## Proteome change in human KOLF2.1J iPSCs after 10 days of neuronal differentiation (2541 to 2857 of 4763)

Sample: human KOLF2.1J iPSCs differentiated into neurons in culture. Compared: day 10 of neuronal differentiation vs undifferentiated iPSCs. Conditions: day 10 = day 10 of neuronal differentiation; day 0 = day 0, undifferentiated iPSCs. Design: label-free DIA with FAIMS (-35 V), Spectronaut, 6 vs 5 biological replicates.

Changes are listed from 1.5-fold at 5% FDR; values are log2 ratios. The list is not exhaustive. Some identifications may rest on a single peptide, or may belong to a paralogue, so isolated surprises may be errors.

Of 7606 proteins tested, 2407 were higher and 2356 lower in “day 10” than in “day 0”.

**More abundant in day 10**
gene	protein_id	protein	log2_ratio	consistent_replicates
PPOX	P50336	Protoporphyrinogen oxidase	+1.6	6/6
DPF1	Q92782	Zinc finger protein neuro-d4	+1.6	6/6
GNB2	P62879	Guanine nucleotide-binding protein G(I)/G(S)/G(T) subunit beta-2	+1.6	6/6
CBLB	Q13191	E3 ubiquitin-protein ligase CBL-B	+1.5	6/6
DYNLT1	P63172	Dynein light chain Tctex-type 1	+1.5	6/6
LIN28B	A0A1B0GVD3	Lin-28 homolog B	+1.5	6/6
ATP6V0C	H3BNI4	V-type proton ATPase proteolipid subunit	+1.5	6/6
NRIP1	P48552	Nuclear receptor-interacting protein 1	+1.5	4/4
FMNL2	Q96PY5	Formin-like protein 2	+1.5	6/6
ATP6V1H	Q9UI12	V-type proton ATPase subunit H	+1.5	6/6
SNX29	Q8TEQ0	Sorting nexin-29	+1.5	6/6
MTMR9	Q96QG7	Myotubularin-related protein 9	+1.5	6/6
SNCA	P37840	Alpha-synuclein	+1.5	6/6
FBXO42	Q6P3S6	F-box only protein 42	+1.5	6/6
PRKAR2A	P13861	cAMP-dependent protein kinase type II-alpha regulatory subunit	+1.5	6/6
RUSF1	Q96GQ5	RUS family member 1	+1.5	6/6
SUCLA2	Q9P2R7	Succinate--CoA ligase [ADP-forming] subunit beta, mitochondrial	+1.5	6/6
TRAPPC9	Q96Q05	Trafficking protein particle complex subunit 9	+1.5	6/6
SEC22B	O75396	Vesicle-trafficking protein SEC22b	+1.5	6/6
ARHGAP32	A7KAX9	Rho GTPase-activating protein 32	+1.5	6/6
RAI14	Q9P0K7	Ankycorbin	+1.5	6/6
GAS2L3	Q86XJ1	GAS2-like protein 3	+1.5	6/6
CDKN1B	P46527	Cyclin-dependent kinase inhibitor 1B	+1.5	6/6
PIP4P2	Q8N4L2	Type 2 phosphatidylinositol 4,5-bisphosphate 4-phosphatase	+1.5	6/6
CRBN	Q96SW2	Protein cereblon	+1.5	6/6
ZNF618	Q5T7W0	Zinc finger protein 618	+1.5	6/6
CYB5R3	P00387	NADH-cytochrome b5 reductase 3	+1.5	6/6
FIGNL1	Q6PIW4	Fidgetin-like protein 1	+1.5	6/6
NUDT19	A8MXV4	Acyl-coenzyme A diphosphatase NUDT19	+1.5	6/6
ZFYVE1	Q9HBF4	Zinc finger FYVE domain-containing protein 1	+1.5	6/6
ZNF445	P59923	Zinc finger protein 445	+1.5	6/6
DCAF5	Q96JK2	DDB1- and CUL4-associated factor 5	+1.5	6/6
NCOA7	Q8NI08	Nuclear receptor coactivator 7	+1.5	6/6
STAM	Q92783	Signal transducing adapter molecule 1	+1.5	6/6
ARHGAP39	Q9C0H5	Rho GTPase-activating protein 39	+1.5	6/6
MTCH2	Q9Y6C9	Mitochondrial carrier homolog 2	+1.5	6/6
RABGGTA	Q92696	Geranylgeranyl transferase type-2 subunit alpha	+1.5	6/6
CCDC93	Q567U6	Coiled-coil domain-containing protein 93	+1.5	6/6
CENPI	Q92674	Centromere protein I	+1.5	3/3
PTPN9	P43378	Tyrosine-protein phosphatase non-receptor type 9	+1.5	6/6
FHIP1B	Q8N612	FHF complex subunit HOOK-interacting protein 1B	+1.5	6/6
SIAE	Q9HAT2	Sialate O-acetylesterase	+1.5	6/6
RAB6A	P20340	Ras-related protein Rab-6A	+1.5	6/6
SLITRK5	O94991	SLIT and NTRK-like protein 5	+1.5	6/6
CXADR	P78310	Coxsackievirus and adenovirus receptor	+1.5	6/6
SNAPIN	O95295	SNARE-associated protein Snapin	+1.5	6/6
SORBS1	Q9BX66	Sorbin and SH3 domain-containing protein 1	+1.5	6/6
GRIPAP1	Q4V328	GRIP1-associated protein 1	+1.5	6/6
IMPACT	Q9P2X3	Protein IMPACT	+1.5	6/6
ABHD16A	O95870	Phosphatidylserine lipase ABHD16A	+1.5	6/6
SARAF	Q96BY9	Store-operated calcium entry-associated regulatory factor	+1.5	6/6
TACC2	E7EMZ9	Transforming acidic coiled-coil containing protein 2	+1.5	6/6
LOXL1	Q08397	Lysyl oxidase homolog 1	+1.5	6/6
RAC3	P60763	Ras-related C3 botulinum toxin substrate 3	+1.5	6/6
PIP4P1	Q86T03	Type 1 phosphatidylinositol 4,5-bisphosphate 4-phosphatase	+1.5	6/6
FKBP1A	P62942	Peptidyl-prolyl cis-trans isomerase FKBP1A	+1.5	6/6
FXR2	P51116	RNA-binding protein FXR2	+1.5	6/6
PTGFRN	Q9P2B2	Prostaglandin F2 receptor negative regulator	+1.5	6/6
TDG	Q13569	G/T mismatch-specific thymine DNA glycosylase	+1.5	6/6
KDM4B	A0A0C4DFL8	Lysine-specific demethylase 4B	+1.5	6/6
ATP6V1A	P38606	V-type proton ATPase catalytic subunit A	+1.5	6/6
DHRS7	Q9Y394	Dehydrogenase/reductase SDR family member 7	+1.5	6/6
GNAL	P38405	Guanine nucleotide-binding protein G(olf) subunit alpha	+1.5	6/6
PCDH8	O95206	Protocadherin-8	+1.5	6/6
CLSTN2	Q9H4D0	Calsyntenin-2	+1.5	5/5
RBBP9	O75884	Serine hydrolase RBBP9	+1.5	6/6
TAOK1	Q7L7X3	Serine/threonine-protein kinase TAO1	+1.5	6/6
FGD4	F8VWL3	FYVE, RhoGEF and PH domain containing 4	+1.5	6/6
NDUFAF3	Q9BU61	NADH dehydrogenase [ubiquinone] 1 alpha subcomplex assembly factor 3	+1.5	6/6
ATG2B	Q96BY7	Autophagy-related protein 2 homolog B	+1.5	6/6
ARMCX3	Q9UH62	Armadillo repeat-containing X-linked protein 3	+1.5	6/6
MT-ND5	P03915	NADH-ubiquinone oxidoreductase chain 5	+1.5	6/6
MLYCD	O95822	Malonyl-CoA decarboxylase, mitochondrial	+1.5	6/6
ACO2	Q99798	Aconitate hydratase, mitochondrial	+1.5	6/6
SEC13	P55735	Protein SEC13 homolog	+1.5	6/6
SMAP2	Q8WU79	Stromal membrane-associated protein 2	+1.5	6/6
TBCK	Q8TEA7	TBC domain-containing protein kinase-like protein	+1.5	6/6
PC	P11498	Pyruvate carboxylase, mitochondrial	+1.5	6/6
ASPHD2	Q6ICH7	Aspartate beta-hydroxylase domain-containing protein 2	+1.5	5/5
FAM200C	Q8IZ13	Protein FAM200C	+1.5	6/6
CEP41	Q9BYV8	Centrosomal protein of 41 kDa	+1.5	6/6
EXOC8	Q8IYI6	Exocyst complex component 8	+1.5	6/6
MAP7D1	Q3KQU3	MAP7 domain-containing protein 1	+1.5	6/6
GLCCI1	Q86VQ1	Glucocorticoid-induced transcript 1 protein	+1.5	6/6
KIAA0930	Q6ICG6	Uncharacterized protein KIAA0930	+1.4	6/6
SLC41A3	Q96GZ6	Solute carrier family 41 member 3	+1.4	6/6
NDUFS5	O43920	NADH dehydrogenase [ubiquinone] iron-sulfur protein 5	+1.4	6/6
PITPNM1	O00562	Membrane-associated phosphatidylinositol transfer protein 1	+1.4	6/6
NUAK1	O60285	NUAK family SNF1-like kinase 1	+1.4	6/6
MINDY1	Q8N5J2	Ubiquitin carboxyl-terminal hydrolase MINDY-1	+1.4	6/6
KSR1	Q8IVT5	Kinase suppressor of Ras 1	+1.4	6/6
RABEP2	Q9H5N1	Rab GTPase-binding effector protein 2	+1.4	6/6
SRSF8	Q9BRL6	Serine/arginine-rich splicing factor 8	+1.4	6/6
ACVR1	Q04771	Activin receptor type-1	+1.4	6/6
TMEM219	Q86XT9	Insulin-like growth factor-binding protein 3 receptor	+1.4	6/6
DGKA	P23743	Diacylglycerol kinase alpha	+1.4	6/6
ZNF624	Q9P2J8	Zinc finger protein 624	+1.4	6/6
PGM2L1	Q6PCE3	Glucose 1,6-bisphosphate synthase	+1.4	6/6
VPS50	Q96JG6	Syndetin	+1.4	6/6
PRXL2A	Q9BRX8	Peroxiredoxin-like 2A	+1.4	6/6
FCHSD2	E9PG19	F-BAR and double SH3 domains protein 2	+1.4	6/6
FLYWCH2	Q96CP2	FLYWCH family member 2	+1.4	6/6
SLC12A2	P55011	Solute carrier family 12 member 2	+1.4	6/6
MICAL3	Q7RTP6	[F-actin]-monooxygenase MICAL3	+1.4	6/6
NUMBL	Q9Y6R0	Numb-like protein	+1.4	6/6
RMI1	Q9H9A7	RecQ-mediated genome instability protein 1	+1.4	2/2
CMAS	Q8NFW8	N-acylneuraminate cytidylyltransferase	+1.4	6/6
ZFYVE26	Q68DK2	Zinc finger FYVE domain-containing protein 26	+1.4	6/6
WFIKKN1	Q96NZ8	WAP, Kazal, immunoglobulin, Kunitz and NTR domain-containing protein 1	+1.4	6/6
ZER1	Q7Z7L7	Protein zer-1 homolog	+1.4	5/5
MTCL2	O94964	Microtubule cross-linking factor 2	+1.4	6/6
IPO13	O94829	Importin-13	+1.4	6/6
TUBB4B	P68371	Tubulin beta-4B chain	+1.4	6/6
TBC1D20	Q96BZ9	TBC1 domain family member 20	+1.4	6/6
NDUFV3	P56181	NADH dehydrogenase [ubiquinone] flavoprotein 3, mitochondrial	+1.4	4/4
CLASP1	Q7Z460	CLIP-associating protein 1	+1.4	6/6
ROGDI	Q9GZN7	Protein rogdi homolog	+1.4	6/6
EIF4A2	Q14240	Eukaryotic initiation factor 4A-II	+1.4	6/6
FBXO45	P0C2W1	F-box/SPRY domain-containing protein 1	+1.4	6/6
ZNF660	Q6AZW8	Zinc finger protein 660	+1.4	6/6
PCLO	Q9Y6V0	Protein piccolo	+1.4	6/6
LIPE	Q05469	Hormone-sensitive lipase	+1.4	6/6
ROR2	Q01974	Tyrosine-protein kinase transmembrane receptor ROR2	+1.4	6/6
CYRIB	Q9NUQ9	CYFIP-related Rac1 interactor B	+1.4	6/6
H6PD	O95479	GDH/6PGL endoplasmic bifunctional protein	+1.4	6/6
PLCB4	Q15147	1-phosphatidylinositol 4,5-bisphosphate phosphodiesterase beta-4	+1.4	6/6
TFDP1	Q14186	Transcription factor Dp-1	+1.4	5/5
MTHFR	P42898	Methylenetetrahydrofolate reductase (NADPH)	+1.4	6/6
NCDN	Q9UBB6	Neurochondrin	+1.4	6/6
BRAF	P15056	Serine/threonine-protein kinase B-raf	+1.4	6/6
PARK7	Q99497	Parkinson disease protein 7	+1.4	6/6
IGF1R	P08069	Insulin-like growth factor 1 receptor	+1.4	6/6
PPT2	A0A0G2JH76	Lysosomal thioesterase PPT2	+1.4	6/6
S100A13	Q99584	Protein S100-A13	+1.4	6/6
GPC6	Q9Y625	Glypican-6	+1.4	6/6
MAPK8IP1	Q9UQF2	C-Jun-amino-terminal kinase-interacting protein 1	+1.4	6/6
HOMEZ	Q8IX15	Homeobox and leucine zipper protein Homez	+1.4	6/6
PPIP5K2	O43314	Inositol hexakisphosphate and diphosphoinositol-pentakisphosphate kinase 2	+1.4	6/6
CASP3	P42574	Caspase-3	+1.4	6/6
NDUFS6	O75380	NADH dehydrogenase [ubiquinone] iron-sulfur protein 6, mitochondrial	+1.4	6/6
CPTP	Q5TA50	Ceramide-1-phosphate transfer protein	+1.4	4/4
DIAPH3	Q9NSV4	Protein diaphanous homolog 3	+1.4	4/4
CAMSAP1	Q5T5Y3	Calmodulin-regulated spectrin-associated protein 1	+1.4	6/6
SDR39U1	Q9NRG7	Epimerase family protein SDR39U1	+1.4	5/6
H1-4	P10412	Histone H1.4	+1.4	6/6
KATNB1	Q9BVA0	Katanin p80 WD40 repeat-containing subunit B1	+1.4	6/6
FAM177A1	Q8N128	Protein FAM177A1	+1.4	6/6
SCAPER	Q9BY12	S phase cyclin A-associated protein in the endoplasmic reticulum	+1.4	6/6
AGFG2	O95081	Arf-GAP domain and FG repeat-containing protein 2	+1.4	6/6
CRTC1	Q6UUV9	CREB-regulated transcription coactivator 1	+1.4	6/6
CLN5	O75503	Bis(monoacylglycero)phosphate synthase CLN5	+1.4	6/6
FCSK	Q8N0W3	L-fucose kinase	+1.4	6/6
YIPF5	Q969M3	Protein YIPF5	+1.4	6/6
ASTN1	O14525	Astrotactin-1	+1.4	6/6
INPP4A	Q96PE3	Inositol polyphosphate-4-phosphatase type I A	+1.4	6/6
CAPZA2	P47755	F-actin-capping protein subunit alpha-2	+1.4	6/6
PPP1R12B	O60237	Protein phosphatase 1 regulatory subunit 12B	+1.4	6/6
PLA2G15	Q8NCC3	Lysosomal phospholipase A and acyltransferase	+1.4	6/6
DEF8	H3BT01	Differentially expressed in FDCP 8 homolog	+1.4	6/6

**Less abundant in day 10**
symbol	accession	description	log2_ratio	consistent_replicates
C11orf98	E9PRG8	Uncharacterized protein C11orf98	-1.3	6/6
HSD17B4	P51659	Peroxisomal multifunctional enzyme type 2	-1.3	6/6
TELO2	Q9Y4R8	Telomere length regulation protein TEL2 homolog	-1.3	6/6
RPS3	P23396	Small ribosomal subunit protein uS3	-1.3	6/6
MTM1	Q13496	Myotubularin	-1.3	6/6
ADAM17	P78536	Disintegrin and metalloproteinase domain-containing protein 17	-1.3	6/6
NELFCD	Q8IXH7	Negative elongation factor C/D	-1.3	6/6
GRB10	Q13322	Growth factor receptor-bound protein 10	-1.3	6/6
RPS21	P63220	Small ribosomal subunit protein eS21	-1.3	6/6
RCC1	P18754	Regulator of chromosome condensation	-1.3	6/6
ASF1A	Q9Y294	Histone chaperone ASF1A	-1.3	6/6
H3BNC9	H3BNC9	Cytoplasmic polyadenylation element-binding protein 1	-1.3	6/6
TAF10	Q12962	Transcription initiation factor TFIID subunit 10	-1.3	5/5
ABCB6	Q9NP58	ATP-binding cassette sub-family B member 6	-1.3	2/2
RPS7	P62081	Small ribosomal subunit protein eS7	-1.3	6/6
EEF2KMT	Q96G04	Protein-lysine N-methyltransferase EEF2KMT	-1.3	2/2
FAM98A	Q8NCA5	Protein FAM98A	-1.3	6/6
QSOX2	Q6ZRP7	Sulfhydryl oxidase 2	-1.3	6/6
RPL23	P62829	Large ribosomal subunit protein uL14	-1.3	6/6
RRN3P2/RRN3	A6NIE6	Putative RRN3-like protein RRN3P2	-1.3	5/5
HDAC8	A0A3B3IRI9	Histone deacetylase 8	-1.3	6/6
FCHSD1	Q86WN1	F-BAR and double SH3 domains protein 1	-1.3	5/5
KIRREL1	Q96J84	Kin of IRRE-like protein 1	-1.3	6/6
YBX1	P67809	Y-box-binding protein 1	-1.3	6/6
GALNT1	Q10472	Polypeptide N-acetylgalactosaminyltransferase 1	-1.3	6/6
SLC46A1	Q96NT5	Proton-coupled folate transporter	-1.3	4/4
WAPL	Q7Z5K2	Wings apart-like protein homolog	-1.3	6/6
CDK12	Q9NYV4	Cyclin-dependent kinase 12	-1.3	6/6
RPL13	P26373	Large ribosomal subunit protein eL13	-1.3	6/6
RBM7	Q9Y580	RNA-binding protein 7	-1.3	6/6
SWAP70	Q9UH65	Switch-associated protein 70	-1.3	5/5
EHMT1	Q9H9B1	Histone-lysine N-methyltransferase EHMT1	-1.3	6/6
RPS5	P46782	Small ribosomal subunit protein uS7	-1.3	6/6
SHANK2	Q9UPX8	SH3 and multiple ankyrin repeat domains protein 2	-1.3	6/6
RNASEH2B	Q5TBB1	Ribonuclease H2 subunit B	-1.3	6/6
SLF1	Q9BQI6	SMC5-SMC6 complex localization factor protein 1	-1.3	3/3
POP7	O75817	Ribonuclease P protein subunit p20	-1.3	6/6
MKI67	P46013	Proliferation marker protein Ki-67	-1.3	6/6
RGPD8/RGPD5	O14715	RANBP2-like and GRIP domain-containing protein 8	-1.3	6/6
ITCH	Q96J02	E3 ubiquitin-protein ligase Itchy homolog	-1.3	6/6
BIVM-ERCC5	R4GMW8	DNA excision repair protein ERCC-5	-1.3	6/6
FUBP3	Q96I24	Far upstream element-binding protein 3	-1.3	6/6
GALNT2	Q10471	Polypeptide N-acetylgalactosaminyltransferase 2	-1.3	6/6
RPS15	P62841	Small ribosomal subunit protein uS19	-1.3	6/6
NAT2	P11245	Arylamine N-acetyltransferase 2	-1.3	4/4
TAF1	P21675	Transcription initiation factor TFIID subunit 1	-1.3	5/5
MIX23	Q4VC31	Protein MIX23	-1.3	6/6
ELAC2	Q9BQ52	Zinc phosphodiesterase ELAC protein 2	-1.3	6/6
RANGAP1	P46060	Ran GTPase-activating protein 1	-1.3	6/6
EIF3D	O15371	Eukaryotic translation initiation factor 3 subunit D	-1.3	6/6
RPSA	P08865	Small ribosomal subunit protein uS2	-1.3	6/6
PTCD2	Q8WV60	Pentatricopeptide repeat-containing protein 2, mitochondrial	-1.3	5/5
CEP290	O15078	Centrosomal protein of 290 kDa	-1.3	2/2
OSBPL1A	Q9BXW6	Oxysterol-binding protein-related protein 1	-1.3	6/6
DNAJC2	Q99543	DnaJ homolog subfamily C member 2	-1.3	6/6
LRRFIP1	Q32MZ4	Leucine-rich repeat flightless-interacting protein 1	-1.3	6/6
PRRC2C	E7EPN9	Proline rich coiled-coil 2C	-1.3	6/6
DNAJC1	Q96KC8	DnaJ homolog subfamily C member 1	-1.3	5/5
DNAJC7	Q99615	DnaJ homolog subfamily C member 7	-1.3	6/6
NDC1	Q9BTX1	Nucleoporin NDC1	-1.3	6/6
C2CD2	Q9Y426	C2 domain-containing protein 2	-1.3	2/2
PIGU	Q9H490	GPI-anchor transamidase component PIGU	-1.3	6/6
CBR1	P16152	Carbonyl reductase [NADPH] 1	-1.3	6/6
SAP30	O75446	Histone deacetylase complex subunit SAP30	-1.3	6/6
CBX1	P83916	Chromobox protein homolog 1	-1.3	6/6
CYP39A1	Q9NYL5	24-hydroxycholesterol 7-alpha-hydroxylase	-1.3	6/6
SLC6A8	P48029	Sodium- and chloride-dependent creatine transporter 1	-1.3	6/6
CCNK	O75909	Cyclin-K	-1.3	6/6
TRIP12	Q14669	E3 ubiquitin-protein ligase TRIP12	-1.3	6/6
ZNF526	Q8TF50	Zinc finger protein 526	-1.2	4/4
OTUD4	Q01804	OTU domain-containing protein 4	-1.2	6/6
ARAF	P10398	Serine/threonine-protein kinase A-Raf	-1.2	6/6
MFGE8	Q08431	Lactadherin	-1.2	6/6
ABCC5	O15440	ATP-binding cassette sub-family C member 5	-1.2	5/5
USP4	Q13107	Ubiquitin carboxyl-terminal hydrolase 4	-1.2	6/6
ZYX	Q15942	Zyxin	-1.2	6/6
POLR3E	Q9NVU0	DNA-directed RNA polymerase III subunit RPC5	-1.2	6/6
EEF1B2	P24534	Elongation factor 1-beta	-1.2	6/6
QRICH1	Q2TAL8	Transcriptional regulator QRICH1	-1.2	6/6
ANAPC1	Q9H1A4	Anaphase-promoting complex subunit 1	-1.2	6/6
PSMG2	Q969U7	Proteasome assembly chaperone 2	-1.2	6/6
TASOR	Q9UK61	Protein TASOR	-1.2	6/6
EXOSC10	Q01780	Exosome complex component 10	-1.2	6/6
TDRD7	Q8NHU6	Tudor domain-containing protein 7	-1.2	6/6
DIAPH1	O60610	Protein diaphanous homolog 1	-1.2	6/6
SRA1	Q9HD15	Steroid receptor RNA activator 1	-1.2	4/4
MAN2C1	Q9NTJ4	Alpha-mannosidase 2C1	-1.2	6/6
LIN9	Q5TKA1	Protein lin-9 homolog	-1.2	6/6
CNOT11	Q9UKZ1	CCR4-NOT transcription complex subunit 11	-1.2	4/4
NME7	Q9Y5B8	Nucleoside diphosphate kinase homolog 7	-1.2	6/6
BCL10	O95999	B-cell lymphoma/leukemia 10	-1.2	3/3
RRP1	P56182	Ribosomal RNA processing protein 1 homolog A	-1.2	6/6
MOCS2	O96007	Molybdopterin synthase catalytic subunit	-1.2	4/4
THOC7	Q6I9Y2	THO complex subunit 7	-1.2	6/6
DDX3Y	O15523	ATP-dependent RNA helicase DDX3Y	-1.2	6/6
ESYT1	Q9BSJ8	Extended synaptotagmin-1	-1.2	6/6
MLH1	P40692	DNA mismatch repair protein Mlh1	-1.2	6/6
STK33	Q9BYT3	Serine/threonine-protein kinase 33	-1.2	4/5
TASOR2	Q5VWN6	Protein TASOR 2	-1.2	6/6
FXR1	P51114	RNA-binding protein FXR1	-1.2	6/6
NSA2	O95478	Ribosome biogenesis protein NSA2 homolog	-1.2	6/6
PPM1G	O15355	Protein phosphatase 1G	-1.2	6/6
RPL7	P18124	Large ribosomal subunit protein uL30	-1.2	6/6
CANT1	Q8WVQ1	Soluble calcium-activated nucleotidase 1	-1.2	3/3
ELOVL5	Q9NYP7	Very long chain fatty acid elongase 5	-1.2	6/6
DUS1L	Q6P1R4	tRNA-dihydrouridine(16/17) synthase [NAD(P)(+)]-like	-1.2	6/6
ANKHD1	Q8IWZ3	Ankyrin repeat and KH domain-containing protein 1	-1.2	6/6
PHYHD1	Q5SRE7	Phytanoyl-CoA dioxygenase domain-containing protein 1	-1.2	4/4
MBD3	O95983	Methyl-CpG-binding domain protein 3	-1.2	6/6
TRMT6	Q9UJA5	tRNA (adenine(58)-N(1))-methyltransferase non-catalytic subunit TRM6	-1.2	6/6
PAPOLG	Q9BWT3	Poly(A) polymerase gamma	-1.2	6/6
ABCF1	Q8NE71	ATP-binding cassette sub-family F member 1	-1.2	6/6
RPS26	P62854	Small ribosomal subunit protein eS26	-1.2	6/6
ORC4	O43929	Origin recognition complex subunit 4	-1.2	6/6
NAA40	Q86UY6	N-alpha-acetyltransferase 40	-1.2	6/6
TAF4	O00268	Transcription initiation factor TFIID subunit 4	-1.2	6/6
SASH1	O94885	SAM and SH3 domain-containing protein 1	-1.2	6/6
TXNDC12	O95881	Thioredoxin domain-containing protein 12	-1.2	5/5
TBRG4	Q969Z0	FAST kinase domain-containing protein 4	-1.2	6/6
INTS3	Q68E01	Integrator complex subunit 3	-1.2	6/6
GOLGA5	Q8TBA6	Golgin subfamily A member 5	-1.2	6/6
SPTLC2	O15270	Serine palmitoyltransferase 2	-1.2	6/6
CD2AP	Q9Y5K6	CD2-associated protein	-1.2	6/6
MAGED2	Q9UNF1	Melanoma-associated antigen D2	-1.2	6/6
ANXA6	P08133	Annexin A6	-1.2	6/6
CCDC71	Q8IV32	Coiled-coil domain-containing protein 71	-1.2	3/3
EZR	P15311	Ezrin	-1.2	6/6
CAND2	O75155	Cullin-associated NEDD8-dissociated protein 2	-1.2	6/6
EXOSC7	Q15024	Exosome complex component RRP42	-1.2	6/6
IFNGR1	P15260	Interferon gamma receptor 1	-1.2	6/6
CACYBP	Q9HB71	Calcyclin-binding protein	-1.2	6/6
ETNK1	H0YH69	ethanolamine kinase	-1.2	6/6
FAM76A	Q8TAV0	Protein FAM76A	-1.2	4/4
PTOV1	Q86YD1	Prostate tumor-overexpressed gene 1 protein	-1.2	6/6
INTS11	Q5TA45	Integrator complex subunit 11	-1.2	6/6
RPS13	P62277	Small ribosomal subunit protein uS15	-1.2	6/6
PAK1IP1	Q9NWT1	p21-activated protein kinase-interacting protein 1	-1.2	6/6
RIOK1	Q9BRS2	Serine/threonine-protein kinase RIO1	-1.2	6/6
SLC2A3	P11169	Solute carrier family 2, facilitated glucose transporter member 3	-1.2	6/6
CUL4A	Q13619	Cullin-4A	-1.2	6/6
CPNE2	Q96FN4	Copine-2	-1.2	6/6
GART	P22102	Trifunctional purine biosynthetic protein adenosine-3	-1.2	6/6
SYT6	Q5T7P8	Synaptotagmin-6	-1.2	3/3
PPP2R1B	P30154	Serine/threonine-protein phosphatase 2A 65 kDa regulatory subunit A beta isoform	-1.2	6/6
INO80C	Q6PI98	INO80 complex subunit C	-1.2	6/6
SSRP1	Q08945	FACT complex subunit SSRP1	-1.2	6/6
SIRT1	Q96EB6	NAD-dependent protein deacetylase sirtuin-1	-1.2	6/6
SUPT16H	Q9Y5B9	FACT complex subunit SPT16	-1.2	6/6
MRM1	Q6IN84	rRNA methyltransferase 1, mitochondrial	-1.2	6/6
PRRC1	Q96M27	Protein PRRC1	-1.2	6/6
RSU1	Q15404	Ras suppressor protein 1	-1.2	6/6
AGL	P35573	Glycogen debranching enzyme	-1.2	6/6
ADAT2	Q7Z6V5	tRNA-specific adenosine deaminase 2	-1.2	5/5
POLR1C	O15160	DNA-directed RNA polymerases I and III subunit RPAC1	-1.2	6/6
ACACA	Q13085	Acetyl-CoA carboxylase 1	-1.2	6/6
AGO2	Q9UKV8	Protein argonaute-2	-1.2	6/6
UBE2J2	Q8N2K1	Ubiquitin-conjugating enzyme E2 J2	-1.2	5/5
APBA3	O96018	Amyloid-beta A4 precursor protein-binding family A member 3	-1.2	5/5